Bacillus subtilis yaaL, Uncharacterized protein YaaL

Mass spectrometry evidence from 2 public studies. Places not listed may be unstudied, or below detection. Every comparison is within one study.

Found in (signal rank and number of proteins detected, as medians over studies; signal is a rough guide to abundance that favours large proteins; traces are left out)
- cultured cells [#1000 of 1700 (2 studies, 970 to 1000)]

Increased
- 3% ethanol (60 min) vs untreated, in stressosome deletion strain — Bacillus subtilis PY79 cells with clean deletion of rsbRA-rsbS and all other stressosome components — 2.6× (n=3)
- 3% ethanol (60 min) vs untreated, in rsbRA/rsbS stop-codon strain — Bacillus subtilis PY79 cells with stop codons in rsbRA and rsbS and deletion of other stressosome components — 3.5× (n=3)